# Danio rerio tcp1 (T-complex protein 1 subunit alpha)

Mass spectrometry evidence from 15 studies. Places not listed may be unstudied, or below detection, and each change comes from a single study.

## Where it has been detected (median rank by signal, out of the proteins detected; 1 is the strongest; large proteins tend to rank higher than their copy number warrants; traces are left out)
* PAC2 cells; rank 170 of 6400 (1 study)
* sperm; rank 160 of 4700 (1 study)
* embryo; rank 130 of 1500 (3 studies, 61 to 260)
* larva; rank 300 of 3700 (2 studies, 170 to 420)
* endothelial cells; rank 250 of 2000 (1 study)
* atrium; rank 520 of 5300 (1 study)
* ventricle; rank 560 of 5000 (1 study)
* testis; rank 290 of 1100 (1 study)
* liver; rank 690 of 5200 (1 study)
* larval trunk; rank 750 of 5700 (1 study)
* eye; rank 570 of 2700 (1 study)
* gastrointestinal tract; rank 730 of 1700 (1 study)

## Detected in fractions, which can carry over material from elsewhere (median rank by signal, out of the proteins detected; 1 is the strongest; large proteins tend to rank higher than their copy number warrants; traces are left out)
* lens, cortex; rank 340 of 1600 (1 study)
* lens, nucleus; rank 330 of 1500 (1 study)